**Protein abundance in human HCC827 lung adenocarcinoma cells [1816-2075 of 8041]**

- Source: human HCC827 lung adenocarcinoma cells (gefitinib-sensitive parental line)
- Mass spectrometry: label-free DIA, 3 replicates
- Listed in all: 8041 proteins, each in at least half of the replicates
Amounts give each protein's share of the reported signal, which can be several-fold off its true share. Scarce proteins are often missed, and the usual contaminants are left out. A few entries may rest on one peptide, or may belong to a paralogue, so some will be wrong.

| rank | gene name | name | amount (ppm) |
| --- | --- | --- | --- |
| 1816 | VBP1 | Prefoldin subunit 3 | 100 |
| 1817 | COX6C | Cytochrome c oxidase subunit 6C | 100 |
| 1818 | CDH3 | Cadherin-3 | 100 |
| 1819 | NIPSNAP2 | Protein NipSnap homolog 2 | 100 |
| 1820 | HK1 | Hexokinase-1 | 100 |
| 1821 | MRPS22 | Small ribosomal subunit protein mS22 | 100 |
| 1822 | AGK | Acylglycerol kinase, mitochondrial | 100 |
| 1823 | CORO1B | Coronin-1B | 100 |
| 1824 | DLGAP4 | Disks large-associated protein 4 | 100 |
| 1825 | CLPB | Mitochondrial disaggregase | 100 |
| 1826 | IDH2 | Isocitrate dehydrogenase [NADP], mitochondrial | 100 |
| 1827 | RENBP | N-acylglucosamine 2-epimerase | 100 |
| 1828 | CMSS1 | Protein CMSS1 | 100 |
| 1829 | USP9X | Ubiquitin carboxyl-terminal hydrolase 9X | 100 |
| 1830 | SNRNP70 | U1 small nuclear ribonucleoprotein 70 kDa | 99 |
| 1831 | MTDH | Protein LYRIC | 99 |
| 1832 | XRN2 | 5'-3' exoribonuclease 2 | 99 |
| 1833 | BZW2 | eIF5-mimic protein 1 | 99 |
| 1834 | DYNC2H1 | Cytoplasmic dynein 2 heavy chain 1 | 99 |
| 1835 | FLII | Protein flightless-1 homolog | 99 |
| 1836 | PAPSS2 | Bifunctional 3'-phosphoadenosine 5'-phosphosulfate synthase 2 | 99 |
| 1837 | PMM2 | Phosphomannomutase 2 | 99 |
| 1838 | NAPA | Alpha-soluble NSF attachment protein | 99 |
| 1839 | PDAP1 | 28 kDa heat- and acid-stable phosphoprotein | 99 |
| 1840 | UBE2D1 | Ubiquitin-conjugating enzyme E2 D1 | 99 |
| 1841 | SMARCD1 | SWI/SNF-related matrix-associated actin-dependent regulator of chromatin subfamily D member 1 | 99 |
| 1842 | MTREX | Exosome RNA helicase MTR4 | 99 |
| 1843 | SEC22B | Vesicle-trafficking protein SEC22b | 99 |
| 1844 | PTPN2 | Tyrosine-protein phosphatase non-receptor type 2 | 99 |
| 1845 | PPP1R7 | Protein phosphatase 1 regulatory subunit 7 | 99 |
| 1846 | PPP2R5E | Serine/threonine-protein phosphatase 2A 56 kDa regulatory subunit epsilon isoform | 99 |
| 1847 | BYSL | Bystin | 99 |
| 1848 | ASCC2 | Activating signal cointegrator 1 complex subunit 2 | 99 |
| 1849 | ATG2B | Autophagy-related protein 2 homolog B | 99 |
| 1850 | EPS8 | Epidermal growth factor receptor kinase substrate 8 | 99 |
| 1851 | RTF2 | Replication termination factor 2 | 98 |
| 1852 | PHACTR2 | Phosphatase and actin regulator 2 | 98 |
| 1853 | FAM50A | Protein FAM50A | 98 |
| 1854 | SLC12A2 | Solute carrier family 12 member 2 | 98 |
| 1855 | ATP6V1B2 | V-type proton ATPase subunit B, brain isoform | 98 |
| 1856 | NAPG | Gamma-soluble NSF attachment protein | 98 |
| 1857 | NCKAP1 | Nck-associated protein 1 | 98 |
| 1858 | HAUS1 | HAUS augmin-like complex subunit 1 | 98 |
| 1859 | SLC16A3 | Monocarboxylate transporter 4 | 98 |
| 1860 | PFKFB2 | 6-phosphofructo-2-kinase/fructose-2,6-bisphosphatase 2 | 98 |
| 1861 | LRWD1 | Leucine-rich repeat and WD repeat-containing protein 1 | 98 |
| 1862 | JMJD6 | Bifunctional arginine demethylase and lysyl-hydroxylase JMJD6 | 98 |
| 1863 | TRAM1 | Translocating chain-associated membrane protein 1 | 98 |
| 1864 | MAK16 | Protein MAK16 homolog | 98 |
| 1865 | PPP2R5A | Serine/threonine-protein phosphatase 2A 56 kDa regulatory subunit alpha isoform | 98 |
| 1866 | PSMB8 | Proteasome subunit beta type-8 | 98 |
| 1867 | RFC4 | Replication factor C subunit 4 | 98 |
| 1868 | MRPL19 | Large ribosomal subunit protein bL19m | 97 |
| 1869 | HDAC2 | Histone deacetylase 2 | 97 |
| 1870 | NAA50 | N-alpha-acetyltransferase 50 | 97 |
| 1871 | PDCL3 | Phosducin-like protein 3 | 97 |
| 1872 | RO60 | RNA-binding protein RO60 | 97 |
| 1873 | DNAJB11 | DnaJ homolog subfamily B member 11 | 97 |
| 1874 | MBNL1 | Muscleblind-like protein 1 | 97 |
| 1875 | RAB5A | Ras-related protein Rab-5A | 97 |
| 1876 | MGAT2 | Alpha-1,6-mannosyl-glycoprotein 2-beta-N-acetylglucosaminyltransferase | 97 |
| 1877 | PDK3 | [Pyruvate dehydrogenase (acetyl-transferring)] kinase isozyme 3, mitochondrial | 97 |
| 1878 | SERPINB8 | Serpin B8 | 97 |
| 1879 | JPT2 | Jupiter microtubule associated homolog 2 | 97 |
| 1880 | ZNHIT6 | Box C/D snoRNA protein 1 | 97 |
| 1881 | PEBP1 | Phosphatidylethanolamine-binding protein 1 | 97 |
| 1882 | DDX43 | Probable ATP-dependent RNA helicase DDX43 | 97 |
| 1883 | VPS51 | Vacuolar protein sorting-associated protein 51 homolog | 97 |
| 1884 | NLE1 | Notchless protein homolog 1 | 96 |
| 1885 | DVL2 | Segment polarity protein dishevelled homolog DVL-2 | 96 |
| 1886 | RAB21 | Ras-related protein Rab-21 | 96 |
| 1887 | TRABD | TraB domain-containing protein | 96 |
| 1888 | HMGA2 | High mobility group protein HMGI-C | 96 |
| 1889 | CHCHD3 | MICOS complex subunit MIC19 | 96 |
| 1890 | STX5 | Syntaxin-5 | 96 |
| 1891 | MSH6 | DNA mismatch repair protein Msh6 | 96 |
| 1892 | GSTK1 | Glutathione S-transferase kappa 1 | 96 |
| 1893 | DYNC1LI2 | Cytoplasmic dynein 1 light intermediate chain 2 | 96 |
| 1894 | DCTN5 | Dynactin subunit 5 | 96 |
| 1895 | NXF1 | Nuclear RNA export factor 1 | 96 |
| 1896 | HSP90AB4P | Putative heat shock protein HSP 90-beta 4 | 95 |
| 1897 | PPME1 | Protein phosphatase methylesterase 1 | 95 |
| 1898 | PCBP3 | Poly(rC)-binding protein 3 | 95 |
| 1899 | NKTR | NK-tumor recognition protein | 95 |
| 1900 | ECT2 | Protein ECT2 | 95 |
| 1901 | SEC16A | Protein transport protein Sec16A | 95 |
| 1902 | SRP54 | Signal recognition particle subunit SRP54 | 95 |
| 1903 | PSME4 | Proteasome activator complex subunit 4 | 95 |
| 1904 | RLF | Zinc finger protein Rlf | 95 |
| 1905 | BAZ1B | Tyrosine-protein kinase BAZ1B | 95 |
| 1906 | CCDC124 | Coiled-coil domain-containing protein 124 | 95 |
| 1907 | PCMT1 | Protein-L-isoaspartate(D-aspartate) O-methyltransferase | 95 |
| 1908 | RBM25 | RNA-binding protein 25 | 95 |
| 1909 | GATB | Glutamyl-tRNA(Gln) amidotransferase subunit B, mitochondrial | 95 |
| 1910 | KMT2D | Histone-lysine N-methyltransferase 2D | 95 |
| 1911 | PMS2 | Mismatch repair endonuclease PMS2 | 94 |
| 1912 | RALB | Ras-related protein Ral-B | 94 |
| 1913 | MAGT1 | Dolichyl-diphosphooligosaccharide--protein glycosyltransferase subunit MAGT1 | 94 |
| 1914 | ERAP1 | Endoplasmic reticulum aminopeptidase 1 | 94 |
| 1915 | VPS72 | Vacuolar protein sorting-associated protein 72 homolog | 94 |
| 1916 | RNF40 | E3 ubiquitin-protein ligase BRE1B | 94 |
| 1917 | ELF3 | ETS-related transcription factor Elf-3 | 94 |
| 1918 | ANP32E | Acidic leucine-rich nuclear phosphoprotein 32 family member E | 94 |
| 1919 | MYL1/MYL3 | Myosin light chain 1/3, skeletal muscle isoform | 94 |
| 1920 | POR | NADPH--cytochrome P450 reductase | 94 |
| 1921 | SIGMAR1 | Sigma non-opioid intracellular receptor 1 | 94 |
| 1922 | ERAL1 | GTPase Era, mitochondrial | 94 |
| 1923 | FAF2 | FAS-associated factor 2 | 94 |
| 1924 | ZRANB2 | Zinc finger Ran-binding domain-containing protein 2 | 94 |
| 1925 | CHD4 | Chromodomain-helicase-DNA-binding protein 4 | 94 |
| 1926 | ALG2 | Alpha-1,3/1,6-mannosyltransferase ALG2 | 94 |
| 1927 | PPIH | Peptidyl-prolyl cis-trans isomerase H | 94 |
| 1928 | NCBP1 | Nuclear cap-binding protein subunit 1 | 94 |
| 1929 | UQCRB | Cytochrome b-c1 complex subunit 7 | 93 |
| 1930 | EIF3K | Eukaryotic translation initiation factor 3 subunit K | 93 |
| 1931 | NUDT5 | ADP-sugar pyrophosphatase | 93 |
| 1932 | STARD7 | StAR-related lipid transfer protein 7, mitochondrial | 93 |
| 1933 | ARFGEF1 | Brefeldin A-inhibited guanine nucleotide-exchange protein 1 | 93 |
| 1934 | PASK | PAS domain-containing serine/threonine-protein kinase | 93 |
| 1935 | MX1 | Interferon-induced GTP-binding protein Mx1 | 93 |
| 1936 | BRCC3 | Lys-63-specific deubiquitinase BRCC36 | 93 |
| 1937 | EEFSEC | Selenocysteine-specific elongation factor | 93 |
| 1938 | UAP1 | UDP-N-acetylhexosamine pyrophosphorylase | 93 |
| 1939 | PTCD3 | Small ribosomal subunit protein mS39 | 93 |
| 1940 | DNM1 | Dynamin-1 | 93 |
| 1941 | ESRP1 | Epithelial splicing regulatory protein 1 | 93 |
| 1942 | MKNK1 | MAP kinase-interacting serine/threonine-protein kinase 1 | 93 |
| 1943 | TBCB | Tubulin-folding cofactor B | 93 |
| 1944 | PFKL | ATP-dependent 6-phosphofructokinase, liver type | 93 |
| 1945 | CCAR2 | Cell cycle and apoptosis regulator protein 2 | 93 |
| 1946 | MTOR | Serine/threonine-protein kinase mTOR | 93 |
| 1947 | RAB3GAP1 | Rab3 GTPase-activating protein catalytic subunit | 93 |
| 1948 | ALAD | Delta-aminolevulinic acid dehydratase | 93 |
| 1949 | SMAD5 | Mothers against decapentaplegic homolog 5 | 93 |
| 1950 | VCPIP1 | Deubiquitinating protein VCPIP1 | 92 |
| 1951 | DRG1 | Developmentally-regulated GTP-binding protein 1 | 92 |
| 1952 | UQCRQ | Cytochrome b-c1 complex subunit 8 | 92 |
| 1953 | ME1 | NADP-dependent malic enzyme | 92 |
| 1954 | PSMB9 | Proteasome subunit beta type-9 | 92 |
| 1955 | SNRNP40 | U5 small nuclear ribonucleoprotein 40 kDa protein | 92 |
| 1956 | NUSAP1 | Nucleolar and spindle-associated protein 1 | 92 |
| 1957 | ARPC1B | Actin-related protein 2/3 complex subunit 1B | 92 |
| 1958 | IRF2BPL | Probable E3 ubiquitin-protein ligase IRF2BPL | 92 |
| 1959 | CXADR | Coxsackievirus and adenovirus receptor | 92 |
| 1960 | MAPK1 | Mitogen-activated protein kinase 1 | 92 |
| 1961 | CDC16 | Cell division cycle protein 16 homolog | 92 |
| 1962 | DNM2 | Dynamin-2 | 92 |
| 1963 | USP24 | Ubiquitin carboxyl-terminal hydrolase 24 | 92 |
| 1964 | OGFR | Opioid growth factor receptor | 91 |
| 1965 | L2HGDH | L-2-hydroxyglutarate dehydrogenase, mitochondrial | 91 |
| 1966 | CPSF3 | Cleavage and polyadenylation specificity factor subunit 3 | 91 |
| 1967 | NT5C | 5'(3')-deoxyribonucleotidase, cytosolic type | 91 |
| 1968 | IFIT2 | Interferon-induced protein with tetratricopeptide repeats 2 | 91 |
| 1969 | NMES1 | Normal mucosa of esophagus-specific gene 1 protein | 91 |
| 1970 | KRR1 | KRR1 small subunit processome component homolog | 91 |
| 1971 | QSOX2 | Sulfhydryl oxidase 2 | 91 |
| 1972 | USP3 | Ubiquitin carboxyl-terminal hydrolase 3 | 91 |
| 1973 | LSM4 | U6 snRNA-associated Sm-like protein LSm4 | 91 |
| 1974 | BMP2K | BMP-2-inducible protein kinase | 91 |
| 1975 | SLC44A1 | Choline transporter-like protein 1 | 90 |
| 1976 | HSPA13 | Heat shock 70 kDa protein 13 | 90 |
| 1977 | PPP1R18 | Phostensin | 90 |
| 1978 | BAZ1A | Bromodomain adjacent to zinc finger domain protein 1A | 90 |
| 1979 | CBR3 | Carbonyl reductase [NADPH] 3 | 90 |
| 1980 | NDUFS1 | NADH-ubiquinone oxidoreductase 75 kDa subunit, mitochondrial | 90 |
| 1981 | FNDC3B | Fibronectin type III domain-containing protein 3B | 90 |
| 1982 | ITGA3 | Integrin alpha-3 | 90 |
| 1983 | SPATS2 | Spermatogenesis-associated serine-rich protein 2 | 90 |
| 1984 | ALDH9A1 | 4-trimethylaminobutyraldehyde dehydrogenase | 90 |
| 1985 | EMD | Emerin | 90 |
| 1986 | RAB9A | Ras-related protein Rab-9A | 90 |
| 1987 | TSC22D1 | TSC22 domain family protein 1 | 90 |
| 1988 | RABL3 | Rab-like protein 3 | 90 |
| 1989 | PPL | Periplakin | 90 |
| 1990 | SRPRB | Signal recognition particle receptor subunit beta | 90 |
| 1991 | TSPAN31 | Tetraspanin-31 | 90 |
| 1992 | RFC5 | Replication factor C subunit 5 | 90 |
| 1993 | HNF1B | Hepatocyte nuclear factor 1-beta | 90 |
| 1994 | NDUFAB1 | Acyl carrier protein, mitochondrial | 90 |
| 1995 | STAT2 | Signal transducer and activator of transcription 2 | 90 |
| 1996 | C17orf75 | Protein Njmu-R1 | 90 |
| 1997 | PSMD1 | 26S proteasome non-ATPase regulatory subunit 1 | 90 |
| 1998 | WASHC4 | WASH complex subunit 4 | 90 |
| 1999 | CDCA5 | Sororin | 89 |
| 2000 | DERA | Deoxyribose-phosphate aldolase | 89 |
| 2001 | PSMD5 | 26S proteasome non-ATPase regulatory subunit 5 | 89 |
| 2002 | STK10 | Serine/threonine-protein kinase 10 | 89 |
| 2003 | PLOD3 | Multifunctional procollagen lysine hydroxylase and glycosyltransferase LH3 | 89 |
| 2004 | GNAS | Guanine nucleotide-binding protein G(s) subunit alpha isoforms XLas | 89 |
| 2005 | SMAD3 | Mothers against decapentaplegic homolog 3 | 89 |
| 2006 | DUSP23 | Dual specificity protein phosphatase 23 | 89 |
| 2007 | SCFD1 | Sec1 family domain-containing protein 1 | 89 |
| 2008 | GTPBP4 | GTP-binding protein 4 | 89 |
| 2009 | PAFAH1B1 | Platelet-activating factor acetylhydrolase IB subunit beta | 89 |
| 2010 | TYW5 | tRNA wybutosine-synthesizing protein 5 | 89 |
| 2011 | PLXNB2 | Plexin-B2 | 89 |
| 2012 | MISP | Mitotic interactor and substrate of PLK1 | 89 |
| 2013 | ARHGEF12 | Rho guanine nucleotide exchange factor 12 | 89 |
| 2014 | LAMA3 | Laminin subunit alpha-3 | 89 |
| 2015 | GSDMD | Gasdermin-D | 89 |
| 2016 | MUC5B | Mucin-5B | 89 |
| 2017 | TBL1XR1 | F-box-like/WD repeat-containing protein TBL1XR1 | 89 |
| 2018 | GTF3A | Transcription factor IIIA | 89 |
| 2019 | RBM39 | RNA-binding protein 39 | 88 |
| 2020 | ARPC4 | Actin-related protein 2/3 complex subunit 4 | 88 |
| 2021 | SKIC3 | Superkiller complex protein 3 | 88 |
| 2022 | PHF10 | PHD finger protein 10 | 88 |
| 2023 | CHLSN | Protein cholesin | 88 |
| 2024 | NDUFA8 | NADH dehydrogenase [ubiquinone] 1 alpha subcomplex subunit 8 | 88 |
| 2025 | TAF5 | Transcription initiation factor TFIID subunit 5 | 88 |
| 2026 | PCK2 | Phosphoenolpyruvate carboxykinase [GTP], mitochondrial | 88 |
| 2027 | RFC2 | Replication factor C subunit 2 | 88 |
| 2028 | VAMP8 | Vesicle-associated membrane protein 8 | 88 |
| 2029 | RANBP3 | Ran-binding protein 3 | 88 |
| 2030 | COX16 | Cytochrome c oxidase assembly protein COX16 homolog, mitochondrial | 88 |
| 2031 | RBM41 | RNA-binding protein 41 | 88 |
| 2032 | CCDC47 | PAT complex subunit CCDC47 | 88 |
| 2033 | PMPCB | Mitochondrial-processing peptidase subunit beta | 88 |
| 2034 | AP2A1 | AP-2 complex subunit alpha-1 | 88 |
| 2035 | ARPC5 | Actin-related protein 2/3 complex subunit 5 | 87 |
| 2036 | POLR3E | DNA-directed RNA polymerase III subunit RPC5 | 87 |
| 2037 | KYAT3 | Kynurenine--oxoglutarate transaminase 3 | 87 |
| 2038 | PDCD5 | Programmed cell death protein 5 | 87 |
| 2039 | NUP43 | Nucleoporin Nup43 | 87 |
| 2040 | ABCC3 | ATP-binding cassette sub-family C member 3 | 87 |
| 2041 | CRKL | Crk-like protein | 87 |
| 2042 | CNP | 2',3'-cyclic-nucleotide 3'-phosphodiesterase | 87 |
| 2043 | ACOT9 | Acyl-coenzyme A thioesterase 9, mitochondrial | 87 |
| 2044 | LIMA1 | LIM domain and actin-binding protein 1 | 87 |
| 2045 | PLS1 | Plastin-1 | 87 |
| 2046 | DIS3L | DIS3-like exonuclease 1 | 87 |
| 2047 | GID8 | Glucose-induced degradation protein 8 homolog | 87 |
| 2048 | EXO1 | Exonuclease 1 | 87 |
| 2049 | GBP1 | Guanylate-binding protein 1 | 87 |
| 2050 | MRPL1 | Large ribosomal subunit protein uL1m | 87 |
| 2051 | NSF | Vesicle-fusing ATPase | 87 |
| 2052 | GTF2H4 | General transcription factor IIH subunit 4 | 87 |
| 2053 | SH3GLB1 | Endophilin-B1 | 87 |
| 2054 | NF1 | Neurofibromin | 87 |
| 2055 | WDR3 | WD repeat-containing protein 3 | 87 |
| 2056 | BIRC6 | Dual E2 ubiquitin-conjugating enzyme/E3 ubiquitin-protein ligase BIRC6 | 87 |
| 2057 | CASP8 | Caspase-8 | 87 |
| 2058 | EIF2B1 | Translation initiation factor eIF2B subunit alpha | 87 |
| 2059 | HAUS6 | HAUS augmin-like complex subunit 6 | 87 |
| 2060 | CNOT1 | CCR4-NOT transcription complex subunit 1 | 87 |
| 2061 | MTO1 | 5-taurinomethyluridine-[tRNA] synthase subunit MTO1, mitochondrial | 87 |
| 2062 | AKAP10 | A-kinase anchor protein 10, mitochondrial | 87 |
| 2063 | ACOT8 | Acyl-coenzyme A thioesterase 8 | 87 |
| 2064 | LACTB2 | Endoribonuclease LACTB2 | 87 |
| 2065 | EPS8L1 | Epidermal growth factor receptor kinase substrate 8-like protein 1 | 87 |
| 2066 | PHPT1 | 14 kDa phosphohistidine phosphatase | 86 |
| 2067 | WBP11 | WW domain-binding protein 11 | 86 |
| 2068 | PLLP | Plasmolipin | 86 |
| 2069 | UQCRC1 | Cytochrome b-c1 complex subunit 1, mitochondrial | 86 |
| 2070 | PTK7 | Inactive tyrosine-protein kinase 7 | 86 |
| 2071 | ATP2B1 | Plasma membrane calcium-transporting ATPase 1 | 86 |
| 2072 | PQBP1 | Polyglutamine-binding protein 1 | 86 |
| 2073 | GDI1 | Rab GDP dissociation inhibitor alpha | 86 |
| 2074 | SEPTIN8 | Septin-8 | 86 |
| 2075 | RAD51AP1 | RAD51-associated protein 1 | 86 |